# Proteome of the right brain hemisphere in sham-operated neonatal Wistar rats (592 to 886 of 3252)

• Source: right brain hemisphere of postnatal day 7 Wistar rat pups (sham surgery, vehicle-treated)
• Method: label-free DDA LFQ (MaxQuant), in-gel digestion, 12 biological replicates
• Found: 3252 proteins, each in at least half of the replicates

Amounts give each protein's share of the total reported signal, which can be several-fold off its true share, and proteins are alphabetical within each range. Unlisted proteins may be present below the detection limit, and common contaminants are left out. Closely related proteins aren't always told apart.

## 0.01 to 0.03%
• A1m
• A2m
• Acaa1a/Acaa1b
• Acaca
• Acad9
• Acsbg1
• Acsf2
• Acsl3
• Acsl6
• Add3
• Adh5
• Akap12
• Aldh6a1
• Aldh7a1
• Aldh9a1
• Anxa5
• Ap1m1
• Apba1
• Arcn1
• Arl8b
• Atp5pd
• Atp6v0a1
• Bsg
• C1qbp
• Cacybp
• Cadm1
• Calb1
• Camk4
• Capza2
• Caskin1
• Cbr1
• Cbs
• Cdc37
• Celf2
• Cend1
• Cmpk1
• Coro1b
• Cox4i1
• Crip2
• Csde1
• Cspg5
• Ctbp1
• Cttn
• Cul3
• Cyb5r3
• Cyp51a1
• Dbi
• Dbnl
• Dclk2
• Ddost
• Dlg2
• Dlg3
• Dlg4
• Dlst
• Dstn
• Dynll1
• Echs1
• Eef1b2
• Eif2s3
• Eif3d
• Eif4h
• Eif5a
• Erp29
• Etfa
• Fdps
• Fubp1
• G6pdx
• Glg1
• Glo1
• Glrx3
• Gmfb
• Gna11
• Gnai1
• Gnb4
• Gpd2
• Gpsm1
• Gsk3a
• Gstm7
• H2aj/H2ac25
• Hgs
• Hprt1
• Hsd17b4
• Idh2
• Ilf2
• Impa1
• Impact
• Inpp4a
• Isyna1
• Itsn1
• Kars1
• Khdrbs1
• Kif1a
• Kif21b
• Kif5b
• Kras
• Lhpp
• Lrrc59
• Map1lc3a
• Mapk3
• Marcksl1
• Mthfd1
• Nap1l1
• Ndufs2
• Nlgn3
• Nln
• Npm1
• prelamin-A/C (NP_001002016.2)
• phenylalanine--tRNA ligase beta subunit (NP_001004252.1)
• 26S proteasome non-ATPase regulatory subunit 12 (NP_001005875.1)
• galactokinase (NP_001008283.1)
• ubiquitin carboxyl-terminal hydrolase 14 (NP_001008302.1)
• eukaryotic translation initiation factor 4B (NP_001008325.1)
• actin-related protein 10 (NP_001009602.1)
• myelin expression factor 2 (NP_001013223.2)
• UTP--glucose-1-phosphate uridylyltransferase (NP_001019914.1)
• bleomycin hydrolase (NP_001029335.1)
• U5 small nuclear ribonucleoprotein 200 kDa helicase (NP_001032855.2)
• tubulin-folding cofactor B (NP_001035270.1)
• 26S proteasome non-ATPase regulatory subunit 5 (NP_001100039.2)
• actin-related protein 2/3 complex subunit 4 (NP_001100085.2)
• sialic acid synthase (NP_001100125.2)
• peptidyl-prolyl cis-trans isomerase FKBP3 (NP_001100206.2)
• glucosidase 2 subunit beta precursor (NP_001100276.1)
• very-long-chain (3R)-3-hydroxyacyl-CoA dehydratase 3 (NP_001100301.1)
• coatomer subunit gamma-2 (NP_001100399.1)
• cytoplasmic FMR1 interacting protein 2 (NP_001100466.1)
• rabankyrin-5 (NP_001100488.2)
• importin-9 (NP_001100650.1)
• 26S proteasome non-ATPase regulatory subunit 7 (NP_001100896.1)
• plexin-A4 precursor (NP_001101322.2)
• ganglioside-induced differentiation-associated protein 1 (NP_001101367.1)
• ubiquilin-2 (NP_001101721.1)
• ran-specific GTPase-activating protein (NP_001101794.1)
• serine/threonine-protein phosphatase 2A activator (NP_001102047.1)
• activator of 90 kDa heat shock protein ATPase homolog 1 (NP_001108506.1)
• adenylosuccinate lyase (NP_001123975.1)
• leucine-rich repeat-containing protein 47 (NP_001129138.1)
• pyridoxal phosphate phosphatase (NP_001129291.1)
• tubulin--tyrosine ligase-like protein 12 (NP_001129394.1)
• ephrin type-A receptor 4 precursor (NP_001155883.1)
• septin-6 (NP_001166900.1)
• glycerol-3-phosphate dehydrogenase 1-like protein (NP_001178814.1)
• tubulin-specific chaperone D (NP_001258293.1)
• 40S ribosomal protein S5 isoform 1 (NP_001264172.1)
• eukaryotic translation initiation factor 3 subunit F (NP_001264231.1)
• heterogeneous nuclear ribonucleoprotein U-like protein 2 (NP_001292149.1)
• probable ATP-dependent RNA helicase DDX17 isoform 1 (NP_001359065.1)
• visinin-like protein 1 (NP_036818.2)
• succinate-semialdehyde dehydrogenase, mitochondrial precursor (NP_074042.1)
• 60S ribosomal protein L14 (NP_075238.2)
• OX-2 membrane glycoprotein precursor (NP_113706.2)
• thioredoxin reductase 1, cytoplasmic isoform 1 (NP_113802.2)
• arf-GAP with dual PH domain-containing protein 1 (NP_598251.1)
• 26S proteasome non-ATPase regulatory subunit 6 (NP_942025.1)
• phosphoserine aminotransferase (NP_942033.2)
• Nudc
• Ogt
• T-kininogen 2 (P08932)
• ES1 protein homolog, mitochondrial (P56571)
• Pacs1
• Pafah1b2
• Paics
• Pdcd6ip
• Pgap1
• Phb1
• Phyhipl
• Pip4k2b
• Pitpna
• Plaa
• Plp1
• Pnp
• Por
• Ppib
• Ppid
• Ppp5c
• Prdx6
• Prkacb
• Prkce
• Prmt1
• Prpf19
• Prpsap2
• Prune1
• Psma3
• Psmb1
• Pspc1
• Ptn
• Ptpn11
• Histone H2B type 1 (Q00715)
• Qars1
• Rap1b
• Rcn2
• Reep5
• Rhob
• Rnpep
• Rph3a
• Rpl12
• Rpl15
• Rps11
• Rps13
• Rps19
• Rps6
• Rps7
• Rps9
• Scamp1
• Sccpdh
• Sdhb
• Septin2
• Sfxn3
• Sh3gl1
• Sh3glb2
• Shtn1
• Sirpa
• Sirt2
• Slc25a22
• Slc4a4
• Slc6a11
• Slc8a2
• Sncb
• St13
• Stmn2
• Strap
• Strn
• Suclg1
• Syp
• Tpm1
• Trap1
• Tst
• Wdr7
• regulator of nonsense transcripts 1 isoform X2 (XP_003751615.1)
• splicing factor U2AF 65 kDa subunit isoform X2 (XP_006228382.1)
• isocitrate dehydrogenase (XP_006229614.1)
• lupus La protein homolog isoform X1 (XP_006234383.1)
• cytoplasmic dynein 1 intermediate chain 2 isoform X3 (XP_006234406.1)
• AP2-associated protein kinase 1 isoform X11 (XP_006236896.1)
• rap1 GTPase-activating protein 1 isoform X2 (XP_006239255.2)
• serine/threonine-protein phosphatase 2A 56 kDa regulatory subunit epsilon isoform isoform X1 (XP_006240285.1)
• poly(rC)-binding protein 2 isoform X14 (XP_006242481.1)
• phosphoacetylglucosamine mutase isoform X2 (XP_006243544.1)
• kinesin-like protein KIF3A isoform X5 (XP_006246413.1)
• rasGAP-activating-like protein 1 isoform X1 (XP_006249457.1)
• ATP-dependent RNA helicase A isoform X2 (XP_006250058.1)
• ras GTPase-activating protein-binding protein 2 isoform X1 (XP_006250798.1)
• protein NipSnap homolog 1 isoform X1 (XP_006251399.1)
• EH domain-binding protein 1 isoform X5 (XP_006251630.1)
• PH and SEC7 domain-containing protein 3 isoform X15 (XP_006253115.1)
• voltage-dependent anion-selective channel protein 3 isoform X1 (XP_006253420.1)
• gamma-soluble NSF attachment protein isoform X1 (XP_006254891.1)
• ATP-binding cassette sub-family E member 1 isoform X1 (XP_006255469.1)
• neuronal membrane glycoprotein M6-b isoform X5 (XP_006256913.1)
• RNA-binding protein Nova-2 (XP_008757319.2)
• microtubule-associated protein RP/EB family member 3 isoform X2 (XP_008762735.1)
• calcium/calmodulin-dependent protein kinase type II subunit gamma isoform X2 (XP_008768710.1)
• isoleucine--tRNA ligase, cytoplasmic isoform X1 (XP_008769755.1)
• protein Shroom2 isoform X4 (XP_008771354.1)
• protein SOGA3 isoform X1 (XP_017445361.1)
• TRAF2 and NCK-interacting protein kinase isoform X6 (XP_017446220.1)
• probable ATP-dependent RNA helicase DDX6 isoform X1 (XP_017451323.1)
• eukaryotic peptide chain release factor GTP-binding subunit ERF3A isoform X1 (XP_017452485.1)
• trifunctional purine biosynthetic protein adenosine-3 isoform X1 (XP_017453430.1)
• cell cycle and apoptosis regulator protein 2 isoform X2 (XP_017455191.1)
• citrate synthase, mitochondrial isoform X1 (XP_038934253.1)
• elongation factor 1-delta isoform X2 (XP_038934738.1)
• cytochrome c-1 isoform X1 (XP_038934749.1)
• myotubularin-related protein 5 isoform X5 (XP_038934806.1)
• kinesin-like protein KIF21A isoform X17 (XP_038934825.1)
• liprin-alpha-2 isoform X15 (XP_038935383.1)
• interleukin enhancer-binding factor 3 isoform X6 (XP_038938141.1)
• receptor-type tyrosine-protein phosphatase S isoform X15 (XP_038938995.1)
• 3(2),5-bisphosphate nucleotidase 1 isoform X1 (XP_038946992.1)
• centrosomal protein of 170 kDa isoform X7 (XP_038947114.1)
• isoleucine--tRNA ligase, mitochondrial (XP_038947424.1)
• neuroblast differentiation-associated protein AHNAK isoform X1 (XP_038947664.1)
• 60S ribosomal protein L13-like (XP_038948782.1)
• girdin isoform X6 (XP_038948821.1)
• rho guanine nucleotide exchange factor 7 isoform X4 (XP_038950027.1)
• DCC-interacting protein 13-alpha isoform X2 (XP_038951065.1)
• WD repeat-containing protein 37 isoform X1 (XP_038951697.1)
• dystrobrevin alpha isoform X14 (XP_038953158.1)
• transcriptional activator protein Pur-alpha (XP_038953259.1)
• protocadherin-1 isoform X2 (XP_038953284.1)
• AP-1 complex subunit gamma-1 isoform X2 (XP_038953380.1)
• histone deacetylase 6 (XP_038956396.1)
• microtubule-associated protein 1B isoform X1 (XP_038957817.1)
• SEC14 domain and spectrin repeat-containing protein 1 isoform X1 (XP_038960424.1)
• TP53-binding protein 1 isoform X3 (XP_038960479.1)
• kinesin-like protein KIF3B isoform X1 (XP_038960533.1)
• catenin delta-1 isoform X6 (XP_038960802.1)
• SLIT-ROBO Rho GTPase-activating protein 3 isoform X1 (XP_038964130.1)
• eukaryotic translation initiation factor 4 gamma 3 isoform X13 (XP_038965579.1)
• heterogeneous nuclear ribonucleoprotein R isoform X2 (XP_038966072.1)
• PHD finger protein 24 isoform X1 (XP_038966902.1)
• protein RCC2 (XP_038967261.1)
• SUMO-activating enzyme subunit 2 isoform X1 (XP_038967529.1)
• ribosome-binding protein 1 isoform X3 (XP_230637.6)
• Yars1